**RecQ-like DNA helicase BLM (BLM), Homo sapiens (entries 1 to 233 of 466)**

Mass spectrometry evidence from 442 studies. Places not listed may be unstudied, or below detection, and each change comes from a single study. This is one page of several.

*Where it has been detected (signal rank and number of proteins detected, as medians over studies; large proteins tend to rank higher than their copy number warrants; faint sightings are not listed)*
- OE19 cells [#150 of 3200 (1 study)]
- A549-ACE2 cells (Homo sapiens with Severe acute respiratory syndrome-related coronavirus) [#820 of 5700 (1 study)]
- trophectoderm-like cells [#1100 of 8600 (1 study)]
- 143B cells [#860 of 4500 (1 study)]
- NALM-6 cells [#1300 of 8100 (1 study)]
- KBM-7 cells [#1200 of 7500 (1 study)]
- peripheral blood leukemia cells [#1100 of 5600 (3 studies, 680 to 1400)]
- neural stem cells [#1400 of 8400 (2 studies, 410 to 2400)]
- DU145 cells [#1400 of 6000 (1 study)]
- T cells [#1200 of 4400 (3 studies, 610 to 1900)]
- peripheral blood AML blasts [#1400 of 5500 (1 study)]
- BE(2)-C cells [#1600 of 7400 (1 study)]
- LX-2 cells [#1600 of 7300 (2 studies, 610 to 2600)]
- RC-K8 cells [#1700 of 7800 (1 study)]
- D283 Med cells [#1900 of 9600 (1 study)]
- H460 cells [#1600 of 6500 (1 study)]
- LP-1 cells [#1800 of 8100 (1 study)]
- JJN-3 cells [#1900 of 8400 (1 study)]
- MAST109 cells [#1900 of 8700 (1 study)]
- 2102Ep cells [#1200 of 3200 (1 study)]
- embryonic stem cells [#1800 of 7200 (5 studies, 1000 to 3600)]
- HCC38 cells [#660 of 960 (1 study)]
- Mast97 cells [#2000 of 8700 (1 study)]
- HT-29 cells [#2000 of 9100 (3 studies, 780 to 6700)]
- Flp-In T-REx 293 cells [#2000 of 8300 (1 study)]
- HBEC3-KT cells [#1500 of 4600 (1 study)]
- A431 cells [#2000 of 8000 (2 studies, 1400 to 2600)]
- skeletal muscle [#1600 of 5100 (1 study)]
- SCC13 cells [#1500 of 4400 (1 study)]
- LPS141 cells [#2000 of 8200 (1 study)]
- skin mast cells [#1200 of 2900 (1 study)]
- HL-60 cells [#1700 of 5700 (3 studies, 1600 to 2800)]
- RCC4 cells [#1800 of 6300 (1 study)]
- OCI-Ly1 cells [#2100 of 7900 (1 study)]
- LM2 cells [#2000 of 7400 (1 study)]
- A549-ACE2 cells [#1900 of 6000 (2 studies, 710 to 3000)]
- iPSC-derived endothelial cells [#2000 of 6700 (1 study)]
- OVCAR-8 cells [#1900 of 6000 (1 study)]
- CD4+ CAR-T cells [#1700 of 5100 (1 study)]
- A549-ACE2 cells (Homo sapiens with Severe acute respiratory syndrome coronavirus 2) [#1900 of 6000 (2 studies, 800 to 3000)]
- A375 cells [#1900 of 5900 (6 studies, 1300 to 2700)]
- 293T cells (Homo sapiens with Severe acute respiratory syndrome coronavirus 2) [#2100 of 7600 (1 study)]
- 293T cells [#2100 of 7600 (1 study)]
- SU.86.86 cells [#2200 of 7900 (1 study)]
- OMM2.5 cells [#1400 of 3400 (1 study)]
- SNU-C5 cells (Homo sapiens with Escherichia coli) [#2400 of 9100 (1 study)]
- adipose tissue mast cells [#1400 of 3000 (1 study)]
- OPM-2 cells [#2300 of 8100 (1 study)]
- HPB-ALL cells [#1500 of 3200 (1 study)]
- SNU-C5 cells [#2300 of 8000 (1 study)]
- PNT1A cells [#1900 of 5300 (1 study)]
- cultured cancer cells [#2400 of 8300 (1 study)]
- KCNR cells [#2400 of 8700 (1 study)]
- SK-MEL-147 cells [#2300 of 8000 (1 study)]
- tumor interstitial fluid [#1300 of 2200 (1 study)]
- Huh7 cells (Homo sapiens with Severe acute respiratory syndrome coronavirus 2) [#2300 of 7600 (1 study)]
- TEX cells [#2200 of 6800 (1 study)]
- hCMEC/D3 cells [#2000 of 5500 (2 studies, 1700 to 2300)]
- ML-2 cells [#2100 of 5800 (1 study)]
- giant cell tumor of bone cells [#2300 of 7000 (1 study)]
- NCI-H1568 cells [#2300 of 7200 (1 study)]
- KYSE-270 cells [#2500 of 8300 (1 study)]
- MOLT-4 cells [#2100 of 5600 (2 studies, 2000 to 2100)]
- U-937 cells [#2200 of 6100 (4 studies, 1300 to 3600)]
- mammary epithelial and breast cancer cell lines [#1900 of 4300 (1 study)]
- Huh7 xenograft tumor (Homo sapiens with Mus musculus) [#1900 of 4400 (1 study)]
- THP-1 macrophages [#2200 of 5600 (2 studies, 1400 to 3000)]
- anus [#1500 of 2600 (1 study)]
- dermal fibroblasts [#2100 of 4900 (2 studies, 1800 to 2300)]
- CD4+ T cells [#2600 of 7700 (3 studies, 390 to 3700)]
- HAP1 cells [#2500 of 7100 (9 studies, middle half 2300 to 3400)]
- HLE-B3 cells [#2000 of 4600 (1 study)]
- SEM cells [#2700 of 8100 (1 study)]
- dental pulp stem cells [#2000 of 4400 (1 study)]
- SH-SY5Y cells [#2700 of 8000 (10 studies, middle half 2000 to 3600)]
- WM239A cells [#2600 of 7200 (1 study)]
- ALL-SIL cells [#1800 of 3300 (1 study)]
- T-ALL cells [#2600 of 7500 (1 study)]
- MEL202 R625G-DEG cells [#2700 of 7900 (1 study)]
- H1299 cells [#2700 of 7500 (2 studies, 1100 to 4300)]
- PL-21 cells [#2300 of 5700 (1 study)]
- LOUCY cells [#1900 of 3600 (1 study)]
- MOLT-16 cells [#1800 of 3400 (1 study)]
- Jurkat cells [#2500 of 6700 (12 studies, middle half 1800 to 3900)]
- H441 cells [#2700 of 7700 (2 studies, 2300 to 3100)]
- RS4;11 cells [#2400 of 5800 (1 study)]
- liver metastasis [#2600 of 7000 (1 study)]
- endometrium [#2000 of 4000 (1 study)]
- T-REx-293 cells [#2600 of 7100 (2 studies, 1800 to 3400)]
- Ramos cells [#2600 of 6600 (3 studies, 1500 to 3500)]
- 22Rv1 cells [#2500 of 6300 (2 studies)]
- SK-N-BE(2) cells (Homo sapiens with Human alphaherpesvirus 3) [#2400 of 5600 (1 study)]
- Ewing sarcoma cells [#2700 of 7300 (1 study)]
- ascending colon [#1500 of 2300 (1 study)]
- PEER cells [#1900 of 3400 (1 study)]
- BLM cells [#2800 of 7700 (1 study)]
- CCRF-CEM cells [#2000 of 3600 (1 study)]
- MM.1S cells [#2600 of 6400 (4 studies, 1200 to 3700)]
- osteosarcoma cells [#2700 of 7100 (1 study)]
- adrenal gland [#2000 of 3600 (1 study)]
- osteoblasts [#2800 of 7100 (1 study)]
- KGN cells [#1900 of 3500 (1 study)]
- SUP-T1 cells [#1800 of 3100 (1 study)]
- K562 cells [#2700 of 6900 (17 studies, middle half 1900 to 3500)]
- NCI-H2030 cells [#2900 of 7900 (1 study)]
- colorectal tumor [#3000 of 8000 (2 studies, 1200 to 4800)]
- skull [#2400 of 5100 (1 study)]
- prostate cancer cells [#3000 of 8400 (2 studies, 2400 to 3700)]
- HEK293 cells [#2800 of 7100 (32 studies, middle half 2200 to 3600)]
- LS1034 cells [#3000 of 7900 (1 study)]
- P12-ICHIKAWA cells [#1900 of 3300 (1 study)]
- bone marrow mesenchymal stem cells [#2800 of 7100 (1 study)]
- NB4 cells [#2600 of 6000 (1 study)]
- ovarian tumor [#3000 of 7300 (1 study)]
- OCI cells [#1900 of 2900 (1 study)]
- KM12 cells [#2600 of 5500 (2 studies, 1800 to 3400)]
- GAMG cells [#2900 of 7000 (2 studies, 2200 to 3700)]
- SK-MEL-28 cells [#3700 of 11000 (1 study)]
- HSB-2 cells [#2000 of 3300 (1 study)]
- U2OS cells [#2900 of 6700 (12 studies, middle half 2200 to 3600)]
- NCI-H23 cells [#2800 of 6100 (2 studies, 660 to 4900)]
- HEK293T cells [#2800 of 6300 (26 studies, middle half 2300 to 3700)]
- HaCaT cells [#3000 of 7100 (2 studies, 2900 to 3100)]
- HEL92.1.7 cells [#2800 of 5800 (1 study)]
- MNT-1 cells [#2700 of 5800 (2 studies, 520 to 5000)]
- AML blasts [#2600 of 5000 (1 study)]
- Kasumi-1 cells [#2400 of 4500 (3 studies, 2400 to 3300)]
- MEG-01 cells [#3200 of 7400 (1 study)]
- NT2-D1 cells [#2600 of 4800 (1 study)]
- COR-L24 cells [#3400 of 8500 (1 study)]
- GP2d cells [#3000 of 6700 (1 study)]
- ERα-CALUX cells [#2600 of 4700 (1 study)]
- EOL-1 cells [#2900 of 5900 (1 study)]
- THP-1 cells [#2900 of 6000 (7 studies, 1100 to 4300)]
- RKO cells [#2900 of 5900 (5 studies, 88 to 3200)]
- NCI-H929 cells [#3500 of 8500 (1 study)]
- induced pluripotent stem cells [#3300 of 7700 (14 studies, middle half 2500 to 3800)]
- HMC3 cells [#3400 of 8100 (2 studies, 3400 to 3500)]
- CD34+ bone marrow cells [#2500 of 4100 (1 study)]
- 451Lu cells [#2400 of 4000 (1 study)]
- memory T cells [#2900 of 5500 (1 study)]
- KARPAS-45 cells [#2200 of 3400 (1 study)]
- MCF-7 cells [#3200 of 6800 (12 studies, middle half 2200 to 4100)]
- blastocyst [#2900 of 5800 (1 study)]
- SUM159PT cells [#3100 of 6400 (3 studies, 2600 to 3800)]
- TIG-3 cells [#3200 of 6700 (1 study)]
- MDA-MB-231-LM2 cells [#2900 of 5600 (1 study)]
- hepatic stellate cells [#3100 of 6400 (1 study)]
- CD34+ hematopoietic stem/progenitor cells [#3300 of 7000 (1 study)]
- NCI-H1975 cells [#3500 of 7900 (1 study)]
- RPTEC/TERT1 cells [#2500 of 4000 (1 study)]
- PLB-985 cells [#3100 of 5900 (1 study)]
- iPSC-derived cardiac cells [#3300 of 6800 (1 study)]
- hepatocytes [#2900 of 5200 (1 study)]
- 1321N1 cells [#4200 of 11000 (1 study)]
- MelJuSo cells [#2800 of 5000 (2 studies, 1900 to 3800)]
- fibroblasts (Homo sapiens with Human betaherpesvirus 5) [#3300 of 6900 (1 study)]
- PC-3 cells [#3500 of 7500 (3 studies, 1600 to 3800)]
- A549 cells (Homo sapiens with Simian adenovirus Y25 with Severe acute respiratory syndrome coronavirus 2) [#3200 of 6400 (1 study)]
- OCI-AML2 cells [#2900 of 5200 (2 studies, 2500 to 3400)]
- vertebra [#3100 of 5700 (1 study)]
- KG-1 cells [#3200 of 6000 (1 study)]
- hepatocyte spheroids [#2500 of 3700 (1 study)]
- pelvis bone marrow [#3000 of 5500 (1 study)]
- head and neck squamous cell carcinoma tumor [#4000 of 9200 (1 study)]
- OCI-AML3 cells [#2700 of 4300 (3 studies, 2600 to 3000)]
- CD8+ CAR-T cells [#3300 of 6400 (1 study)]
- cancer cell lines [#3500 of 6900 (2 studies, 3000 to 3900)]
- mesenchymal stem cells [#3000 of 5100 (2 studies, 1700 to 4300)]
- HCT116 cells [#3400 of 6700 (17 studies, middle half 3000 to 3700)]
- LS180 cells [#4400 of 11000 (1 study)]
- iPSC-derived neurons [#3800 of 8100 (3 studies, 2200 to 4000)]
- SKM-1 cells [#3200 of 6000 (1 study)]
- lymphoma cell lines [#4000 of 9100 (1 study)]
- SK-N-BE(2) cells [#3400 of 6600 (2 studies, 2600 to 4200)]
- skin-derived mast cells [#2700 of 4100 (1 study)]
- HT-1080 cells [#3400 of 6600 (4 studies, 850 to 4900)]
- RPE1 cells [#2800 of 4300 (2 studies, 2000 to 3600)]
- A549 cells [#3400 of 6500 (14 studies, middle half 2600 to 3500)]
- JeKo-1 cells [#3200 of 5500 (1 study)]
- THP-1 cells (Homo sapiens with Semliki Forest virus) [#3000 of 4900 (1 study)]
- Panc 10.05 cells [#3200 of 5500 (1 study)]
- HSMM-C3 cells [#2700 of 4100 (1 study)]
- MDA-MB-231 cells [#3400 of 6400 (5 studies, 810 to 5800)]
- OCI-AML5 cells [#3300 of 5900 (1 study)]
- UT-7 cells [#3300 of 5900 (1 study)]
- MV4-11 cells [#3600 of 6700 (5 studies, 1400 to 5500)]
- HK-2 cells (Homo sapiens with Severe acute respiratory syndrome coronavirus 2) [#2900 of 4300 (1 study)]
- MOLM-13 cells [#3800 of 7600 (2 studies, 2800 to 4900)]
- SW480 cells [#3600 of 6900 (7 studies, 2200 to 4300)]
- SaOS-2 cells [#3700 of 7000 (1 study)]
- HaCaT cells (Homo sapiens with Human alphaherpesvirus 1) [#3300 of 5800 (1 study)]
- HUVEC-CS cells [#3400 of 5900 (1 study)]
- stem cell-derived cerebral organoids [#3300 of 5600 (1 study)]
- LNCaP cells [#3500 of 6300 (3 studies, 2200 to 5500)]
- A549 cells (Homo sapiens with Influenza A virus) [#4100 of 8600 (3 studies, 3000 to 4200)]
- cholangiocytes [#3900 of 7500 (1 study)]
- pelvis [#3300 of 5400 (1 study)]
- HepG2 cells [#3900 of 7300 (5 studies, 1800 to 4800)]
- MM6 cells [#3500 of 5900 (1 study)]
- fibroblasts (Homo sapiens with human cytomegalovirus) [#3700 of 6600 (1 study)]
- HEK293A cells [#3000 of 4400 (1 study)]
- PANC-1 cells [#4000 of 7800 (3 studies, 3700 to 5700)]
- gastric cancer cell lines [#4000 of 7500 (1 study)]
- embryoid bodies [#3900 of 7200 (1 study)]
- ME-1 cells [#3500 of 5800 (1 study)]
- VCaP cells [#3900 of 7100 (1 study)]
- SKOV3-IP1 cells [#3700 of 6300 (1 study)]
- vertebra bone marrow [#3400 of 5400 (1 study)]
- SD-1 cells [#3500 of 5700 (1 study)]
- U-87 MG cells [#4100 of 7900 (2 studies, 2700 to 5600)]
- A549 cells (Homo sapiens with Influenza B virus) [#3400 of 5300 (1 study)]
- KM12SM cells [#3800 of 6700 (1 study)]
- SW620 cells [#4000 of 7300 (2 studies, 4000 to 4100)]
- IMR-90 cells [#4100 of 7500 (1 study)]
- fibroblasts [#4100 of 7300 (3 studies, 3700 to 5100)]
- naive T cells [#3500 of 5400 (1 study)]
- U1 cells (Homo sapiens with Human immunodeficiency virus 1) [#3900 of 6400 (1 study)]
- fibroblasts (Homo sapiens with Murine respirovirus) [#4100 of 7300 (1 study)]
- Huh7 cells (Homo sapiens with SARS coronavirus) [#3900 of 6500 (1 study)]
- SET-2 cells [#3800 of 5900 (1 study)]
- SW1990 cells [#4100 of 7000 (1 study)]
- HPAC cells [#3900 of 6100 (1 study)]
- glioblastoma cells [#4600 of 8700 (2 studies, 3800 to 5500)]
- Huh7 cells [#4300 of 7500 (8 studies, middle half 3500 to 4500)]
- HFFF-TERT fibroblasts (Homo sapiens with Vaccinia virus) [#3800 of 5800 (1 study)]
- KG-1a cells [#3900 of 6000 (1 study)]
- K029A cells [#4100 of 6600 (1 study)]
- KM12C cells [#4200 of 6800 (1 study)]
- urothelial cells [#4400 of 7500 (1 study)]
- Mono-Mac-6 cells [#4000 of 6000 (1 study)]
- HFFF-TERT fibroblasts [#3900 of 5700 (1 study)]
- BT-20 cells [#4600 of 8100 (1 study)]